# E5KN59 – Peptidyl-prolyl cis-trans isomerase D, Homo sapiens

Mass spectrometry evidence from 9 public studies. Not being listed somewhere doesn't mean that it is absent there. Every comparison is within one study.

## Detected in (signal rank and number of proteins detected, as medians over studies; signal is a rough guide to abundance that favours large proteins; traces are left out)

• T2 cells [rank 910 of 4700 (1 study)]
• blood platelets [rank 1300 of 4100 (1 study)]
• gingival fibroblasts (Homo sapiens with Human alphaherpesvirus 1) [rank 2700 of 5200 (1 study)]
• coronary artery smooth muscle cells [rank 2400 of 3600 (2 studies, 2300 to 2600)]

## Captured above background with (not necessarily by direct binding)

• chromatin immunoprecipitates from doxycycline-induced human H9-TCF7L1 embryonic stem cells; anti-FLAG (FLAG-TCF7L1) pull-down vs IgG control: quantified only in FLAG-TCF7L1 (n=3)
• streptavidin pull-downs of cell-surface proximity-labelled human MEL562 melanoma cells; TLR7 probe vs IgG control: 5.3× (n=3)
• anti-GFP pull-downs from human hTERT-RPE1 WDR34-knockout cells stably expressing GFP-tagged proteins; GFP-WDR34 full-length pull-down vs GFP alone: 2.3× (n=2)
• GFP-Trap pull-downs from human RPE1 WDR34 knockout cells stably expressing GFP-tagged proteins; GFP-WDR34 wild type pull-down vs GFP alone: 2× (n=2)